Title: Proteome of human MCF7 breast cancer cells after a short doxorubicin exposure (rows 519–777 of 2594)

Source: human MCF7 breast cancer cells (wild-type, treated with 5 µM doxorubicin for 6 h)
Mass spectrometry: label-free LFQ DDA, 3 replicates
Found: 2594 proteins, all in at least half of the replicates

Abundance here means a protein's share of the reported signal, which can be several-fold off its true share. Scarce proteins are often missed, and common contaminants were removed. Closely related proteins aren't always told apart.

Serine/threonine-protein phosphatase 2A activator (PTPA) | 0.029%
Ras GTPase-activating protein-binding protein 1 (G3BP1) | 0.028%
26S proteasome non-ATPase regulatory subunit 13 (PSMD13) | 0.028%
Flap endonuclease 1 (FEN1) | 0.028%
Small ribosomal subunit protein eS24 (RPS24) | 0.028%
Protein diaphanous homolog 1 (DIAPH1) | 0.028%
Protein phosphatase 1G (PPM1G) | 0.028%
Hypoxanthine-guanine phosphoribosyltransferase (HPRT1) | 0.028%
Unconventional myosin-Ib (MYO1B) | 0.028%
Eukaryotic translation initiation factor 3 subunit I (EIF3I) | 0.028%
Histone H2AX (H2AX/H2AC1) | 0.028%
Heterogeneous nuclear ribonucleoprotein U-like protein 1 (HNRNPUL1) | 0.028%
Purine nucleoside phosphorylase (PNP) | 0.028%
Trifunctional purine biosynthetic protein adenosine-3 (GART) | 0.028%
Histone H1.3 (H1-3) | 0.028%
Septin-2 (SEPTIN2) | 0.028%
Small nuclear ribonucleoprotein Sm D2 (SNRPD2) | 0.028%
Mitogen-activated protein kinase 3 (MAPK3) | 0.028%
B-cell receptor-associated protein 31 (BCAP31) | 0.027%
U1 small nuclear ribonucleoprotein 70 kDa (SNRNP70) | 0.027%
Methionine--tRNA ligase, cytoplasmic (MARS1) | 0.027%
RNA-binding protein 3 (RBM3) | 0.027%
Ribosomal protein S6 kinase beta-1 (RPS6KB1) | 0.027%
Nuclear autoantigenic sperm protein (NASP) | 0.027%
Perilipin-3 (PLIN3) | 0.027%
Rho GTPase-activating protein 1 (ARHGAP1) | 0.027%
Cytosolic non-specific dipeptidase (CNDP2) | 0.027%
Growth factor receptor-bound protein 2 (GRB2) | 0.027%
Actin-related protein 2/3 complex subunit 4 (ARPC4) | 0.027%
Phosphoenolpyruvate carboxykinase [GTP], mitochondrial (PCK2) | 0.027%
Bifunctional 3'-phosphoadenosine 5'-phosphosulfate synthase 2 (PAPSS2) | 0.027%
Cleavage and polyadenylation specificity factor subunit 5 (NUDT21) | 0.027%
Dihydrolipoyl dehydrogenase, mitochondrial (DLD) | 0.027%
Hsp90 co-chaperone Cdc37 (CDC37) | 0.027%
Carbonyl reductase [NADPH] 1 (CBR1) | 0.026%
Activated RNA polymerase II transcriptional coactivator p15 (SUB1) | 0.026%
Leukotriene A-4 hydrolase (LTA4H) | 0.026%
Dynactin subunit 2 (DCTN2) | 0.026%
Thioredoxin-dependent peroxide reductase, mitochondrial (PRDX3) | 0.026%
14 kDa phosphohistidine phosphatase (PHPT1) | 0.026%
ATP synthase F(1) complex subunit gamma, mitochondrial (ATP5F1C) | 0.026%
Coatomer subunit epsilon (COPE) | 0.026%
Histidine--tRNA ligase, cytoplasmic (HARS1) | 0.026%
Large ribosomal subunit protein eL34 (RPL34) | 0.026%
Small nuclear ribonucleoprotein Sm D3 (SNRPD3) | 0.026%
Junction plakoglobin (JUP) | 0.026%
Jupiter microtubule associated homolog 1 (JPT1) | 0.026%
PAT complex subunit CCDC47 (CCDC47) | 0.025%
NADH-ubiquinone oxidoreductase 75 kDa subunit, mitochondrial (NDUFS1) | 0.025%
S-formylglutathione hydrolase (ESD) | 0.025%
Proteasome subunit beta type-6 (PSMB6) | 0.025%
Constitutive coactivator of PPAR-gamma-like protein 1 (FAM120A) | 0.025%
Farnesyl pyrophosphate synthase (FDPS) | 0.025%
SUMO-activating enzyme subunit 1 (SAE1) | 0.025%
Vesicle-associated membrane protein-associated protein B/C (VAPB) | 0.025%
Tyrosine--tRNA ligase, cytoplasmic (YARS1) | 0.025%
Actin-related protein 2/3 complex subunit 3 (ARPC3) | 0.025%
Putative heat shock protein HSP 90-beta 2 (HSP90AB2P) | 0.025%
Importin-5 (IPO5) | 0.025%
Vinculin (VCL) | 0.025%
Endophilin-B2 (SH3GLB2) | 0.025%
Non-selective voltage-gated ion channel VDAC2 (VDAC2) | 0.025%
Proteasome subunit alpha type-2 (PSMA2) | 0.025%
Alpha-endosulfine (ENSA) | 0.025%
Chromobox protein homolog 5 (CBX5) | 0.025%
Protein DEK (DEK) | 0.025%
Protein S100-A13 (S100A13) | 0.025%
Myotrophin (MTPN) | 0.025%
Heterogeneous nuclear ribonucleoprotein R (HNRNPR) | 0.025%
MICOS complex subunit MIC60 (IMMT) | 0.025%
Structural maintenance of chromosomes protein 1A (SMC1A) | 0.024%
Histone H1.10 (H1-10) | 0.024%
Leucine--tRNA ligase, cytoplasmic (LARS1) | 0.024%
Mitochondrial adenyl nucleotide antiporter SLC25A24 (SLC25A24) | 0.024%
Large ribosomal subunit protein eL28 (RPL28) | 0.024%
Eukaryotic translation initiation factor 3 subunit L (EIF3L) | 0.024%
ADP/ATP translocase 3 (SLC25A6) | 0.024%
Paraspeckle component 1 (PSPC1) | 0.024%
Nuclear transport factor 2 (NUTF2) | 0.024%
SERPINE1 mRNA-binding protein 1 (SERBP1) | 0.024%
Large ribosomal subunit protein eL29 (RPL29) | 0.024%
Biliverdin reductase A (BLVRA) | 0.024%
Transcription factor BTF3 (BTF3) | 0.024%
V-type proton ATPase catalytic subunit A (ATP6V1A) | 0.024%
Sideroflexin-1 (SFXN1) | 0.024%
Jupiter microtubule associated homolog 2 (JPT2) | 0.024%
Lupus La protein (SSB) | 0.024%
Putative heat shock protein HSP 90-beta 4 (HSP90AB4P) | 0.024%, detected in 2 of 3
Asparagine--tRNA ligase, cytoplasmic (NARS1) | 0.024%
Aspartyl aminopeptidase (DNPEP) | 0.024%
Annexin A6 (ANXA6) | 0.023%
Hydroxyacyl-coenzyme A dehydrogenase, mitochondrial (HADH) | 0.023%
Ubiquitin-conjugating enzyme E2 variant 1 (UBE2V1) | 0.023%
RNA cytosine C(5)-methyltransferase NSUN2 (NSUN2) | 0.023%
Small nuclear ribonucleoprotein-associated proteins B and B' (SNRPB/SNRPN) | 0.023%
Proteasome subunit beta type-7 (PSMB7) | 0.023%
Myosin regulatory light chain 12B (MYL12B/MYL9) | 0.023%
Elongin-C (ELOC) | 0.023%
Complement component 1 Q subcomponent-binding protein, mitochondrial (C1QBP) | 0.023%
Vesicle-trafficking protein SEC22b (SEC22B) | 0.023%
FACT complex subunit SSRP1 (SSRP1) | 0.023%
Acireductone dioxygenase (ADI1) | 0.023%
Nuclear cap-binding protein subunit 1 (NCBP1) | 0.023%
AP-1 complex subunit gamma-1 (AP1G1) | 0.023%
Serine/threonine-protein phosphatase 2A catalytic subunit alpha isoform (PPP2CA) | 0.023%
26S proteasome non-ATPase regulatory subunit 7 (PSMD7) | 0.023%
Acidic leucine-rich nuclear phosphoprotein 32 family member A (ANP32A) | 0.023%
Vacuolar protein sorting-associated protein 35 (VPS35) | 0.023%
6-phosphogluconolactonase (PGLS) | 0.023%
Nicotinamide phosphoribosyltransferase (NAMPT) | 0.023%
Brain acid soluble protein 1 (BASP1) | 0.023%
Protein Niban 2 (NIBAN2) | 0.023%
Large proline-rich protein BAG6 (BAG6) | 0.023%
Protein arginine N-methyltransferase 5 (PRMT5) | 0.023%
Elongation factor Ts, mitochondrial (TSFM) | 0.023%
26S proteasome non-ATPase regulatory subunit 12 (PSMD12) | 0.022%
S-adenosylmethionine synthase isoform type-2 (MAT2A) | 0.022%
Barrier-to-autointegration factor (BANF1) | 0.022%
Sepiapterin reductase (SPR) | 0.022%
26S proteasome non-ATPase regulatory subunit 4 (PSMD4) | 0.022%
Myoferlin (MYOF) | 0.022%
Nucleolar protein 58 (NOP58) | 0.022%
Unconventional myosin-VI (MYO6) | 0.022%
Stomatin-like protein 2, mitochondrial (STOML2) | 0.022%
28 kDa heat- and acid-stable phosphoprotein (PDAP1) | 0.022%
Transforming protein RhoA (RHOA) | 0.022%
ATP-binding cassette sub-family E member 1 (ABCE1) | 0.022%
Threonine--tRNA ligase 1, cytoplasmic (TARS1) | 0.022%
Phenylalanine--tRNA ligase beta subunit (FARSB) | 0.022%
Serine/arginine-rich splicing factor 5 (SRSF5) | 0.022%
Tropomyosin alpha-1 chain (TPM1) | 0.022%
Ubiquitin-like protein NEDD8 (NEDD8) | 0.022%
Structural maintenance of chromosomes protein 3 (SMC3) | 0.021%
Tropomyosin beta chain (TPM2) | 0.021%
Importin-7 (IPO7) | 0.021%
Small ubiquitin-related modifier 2 (SUMO2/SUMO4) | 0.021%
Nucleolar protein 56 (NOP56) | 0.021%
Gamma-glutamylcyclotransferase (GGCT) | 0.021%
Glutaredoxin-3 (GLRX3) | 0.021%
rRNA 2'-O-methyltransferase fibrillarin (FBL) | 0.021%
Ornithine aminotransferase, mitochondrial (OAT) | 0.021%
Exportin-T (XPOT) | 0.021%
Exportin-5 (XPO5) | 0.021%
Inorganic pyrophosphatase 2, mitochondrial (PPA2) | 0.021%
Serine-threonine kinase receptor-associated protein (STRAP) | 0.021%
Adipocyte plasma membrane-associated protein (APMAP) | 0.021%
Ribosomal L1 domain-containing protein 1 (RSL1D1) | 0.021%
Thymidylate kinase (DTYMK) | 0.021%
Annexin A4 (ANXA4) | 0.021%
Presequence protease, mitochondrial (PITRM1) | 0.021%
Tumor protein D53 (TPD52L1) | 0.021%
Splicing factor 3A subunit 3 (SF3A3) | 0.021%
SUMO-activating enzyme subunit 2 (UBA2) | 0.021%
5'-3' exoribonuclease 2 (XRN2) | 0.021%
Large ribosomal subunit protein eL20 (RPL18A) | 0.021%
Probable ATP-dependent RNA helicase DDX46 (DDX46) | 0.02%
ATP-binding cassette sub-family F member 1 (ABCF1) | 0.02%
cAMP-dependent protein kinase type I-alpha regulatory subunit (PRKAR1A) | 0.02%
Protein transport protein Sec31A (SEC31A) | 0.02%
ELAV-like protein 1 (ELAVL1) | 0.02%
Cytochrome c (CYCS) | 0.02%
DNA topoisomerase 2-beta (TOP2B) | 0.02%
UTP--glucose-1-phosphate uridylyltransferase (UGP2) | 0.02%
Ras-related protein Rab-2A (RAB2A/RAB2B) | 0.02%
Tumor protein D52 (TPD52) | 0.02%
Small ribosomal subunit protein eS26 (RPS26/RPS26P11) | 0.02%
Pre-mRNA-processing factor 6 (PRPF6) | 0.02%
Tubulin alpha-1A chain (TUBA1A/TUBA3D/TUBA3C/…) | 0.02%
Fumarate hydratase, mitochondrial (FH) | 0.02%
Eukaryotic translation initiation factor 3 subunit D (EIF3D) | 0.02%
Protein-L-isoaspartate(D-aspartate) O-methyltransferase (PCMT1) | 0.02%
Endoplasmic reticulum resident protein 44 (ERP44) | 0.02%
Unconventional myosin-Ic (MYO1C) | 0.02%
N-alpha-acetyltransferase 15, NatA auxiliary subunit (NAA15) | 0.02%
Argininosuccinate synthase (ASS1) | 0.02%
Eukaryotic peptide chain release factor subunit 1 (ETF1) | 0.02%
Large ribosomal subunit protein eL38 (RPL38) | 0.02%
Histone deacetylase 1 (HDAC1) | 0.02%
Ubiquitin carboxyl-terminal hydrolase 7 (USP7) | 0.02%
Dolichyl-diphosphooligosaccharide--protein glycosyltransferase subunit 2 (RPN2) | 0.019%
Scaffold attachment factor B1 (SAFB) | 0.019%
Host cell factor 1 (HCFC1) | 0.019%
Transportin-1 (TNPO1) | 0.019%
Transmembrane emp24 domain-containing protein 10 (TMED10) | 0.019%
GDNF family receptor alpha-1 (GFRA1) | 0.019%
Glutamine--tRNA ligase (QARS1) | 0.019%
Galactokinase (GALK1) | 0.019%
Synaptic vesicle membrane protein VAT-1 homolog (VAT1) | 0.019%
HEAT repeat-containing protein 6 (HEATR6) | 0.019%
E3 ubiquitin/ISG15 ligase TRIM25 (TRIM25) | 0.019%
Regulator of chromosome condensation (RCC1) | 0.019%
Putative RNA-binding protein Luc7-like 2 (LUC7L2) | 0.019%
Cytochrome c oxidase subunit 5B, mitochondrial (COX5B) | 0.019%
RNA-binding protein FXR1 (FXR1) | 0.019%
Proteasome subunit beta type-3 (PSMB3) | 0.019%
Large ribosomal subunit protein eL33 (RPL35A) | 0.019%
Caprin-1 (CAPRIN1) | 0.019%
Mitotic checkpoint protein BUB3 (BUB3) | 0.019%
Protein FAM136A (FAM136A) | 0.019%
Dynamin-2 (DNM2) | 0.019%
Cytochrome c1, heme protein, mitochondrial (CYC1) | 0.019%
Adapter SH3BGRL (SH3BGRL) | 0.018%
ATPase GET3 (GET3) | 0.018%
Nucleoprotein TPR (TPR) | 0.018%
Histone H1.0 (H1-0) | 0.018%
Serine/arginine-rich splicing factor 9 (SRSF9) | 0.018%
Probable ATP-dependent RNA helicase DDX23 (DDX23) | 0.018%
NADP-dependent malic enzyme (ME1) | 0.018%
eIF5-mimic protein 1 (BZW2) | 0.018%
mRNA turnover protein 4 homolog (MRTO4) | 0.018%
Ubiquitin carboxyl-terminal hydrolase 10 (USP10) | 0.018%
Splicing factor 3A subunit 1 (SF3A1) | 0.018%
Acetyl-CoA acetyltransferase, cytosolic (ACAT2) | 0.018%
Protein CDV3 homolog (CDV3) | 0.018%
4-trimethylaminobutyraldehyde dehydrogenase (ALDH9A1) | 0.018%
Ubiquitin-conjugating enzyme E2 L3 (UBE2L3) | 0.018%
Ribonucleoside-diphosphate reductase large subunit (RRM1) | 0.018%
Methylcrotonoyl-CoA carboxylase beta chain, mitochondrial (MCCC2) | 0.018%
Dynactin subunit 1 (DCTN1) | 0.018%
Heterogeneous nuclear ribonucleoprotein A0 (HNRNPA0) | 0.018%
Alpha-aminoadipic semialdehyde dehydrogenase (ALDH7A1) | 0.018%
G-rich sequence factor 1 (GRSF1) | 0.018%
Zinc finger protein 185 (ZNF185) | 0.018%
Septin-7 (SEPTIN7) | 0.018%
Drebrin (DBN1) | 0.018%
Kinesin light chain 1 (KLC1) | 0.018%
5-hydroxymethyl-dUMP N-hydrolase (DNPH1) | 0.018%
Dual specificity mitogen-activated protein kinase kinase 2 (MAP2K2) | 0.017%
ADP-sugar pyrophosphatase (NUDT5) | 0.017%
Eukaryotic translation initiation factor 5 (EIF5) | 0.017%
Succinate--CoA ligase [GDP-forming] subunit beta, mitochondrial (SUCLG2) | 0.017%
Pyridoxal-dependent decarboxylase domain-containing protein 1 (PDXDC1) | 0.017%
AP-1 complex subunit mu-2 (AP1M2) | 0.017%
Protein transport protein Sec23A (SEC23A) | 0.017%
Ras-related protein Rab-5C (RAB5C) | 0.017%
Eukaryotic translation initiation factor 2 subunit 2 (EIF2S2) | 0.017%
TAR DNA-binding protein 43 (TARDBP) | 0.017%
28S rRNA (cytosine(4447)-C(5))-methyltransferase (NOP2) | 0.017%
SRA stem-loop-interacting RNA-binding protein, mitochondrial (SLIRP) | 0.017%
Double-stranded RNA-specific adenosine deaminase (ADAR) | 0.017%
Casein kinase II subunit alpha (CSNK2A1/CSNK2A3) | 0.017%
Low molecular weight phosphotyrosine protein phosphatase (ACP1) | 0.017%
Profilin-2 (PFN2) | 0.017%
Glycerol-3-phosphate dehydrogenase, mitochondrial (GPD2) | 0.017%
Coatomer subunit zeta-1 (COPZ1) | 0.017%
AP-2 complex subunit beta (AP2B1) | 0.017%
Small nuclear ribonucleoprotein E (SNRPE) | 0.017%
Translin (TSN) | 0.017%
L-xylulose reductase (DCXR) | 0.017%
Glutathione S-transferase omega-1 (GSTO1) | 0.017%
Small ribosomal subunit protein uS12 (RPS23) | 0.017%
Cytochrome b-c1 complex subunit 7 (UQCRB) | 0.017%
Sorting nexin-2 (SNX2) | 0.017%
Lon protease homolog, mitochondrial (LONP1) | 0.017%
Annexin A7 (ANXA7) | 0.017%
ERO1-like protein alpha (ERO1A) | 0.017%
Melanoma-associated antigen D2 (MAGED2) | 0.017%
EH domain-containing protein 1 (EHD1) | 0.017%
Isoleucine--tRNA ligase, mitochondrial (IARS2) | 0.017%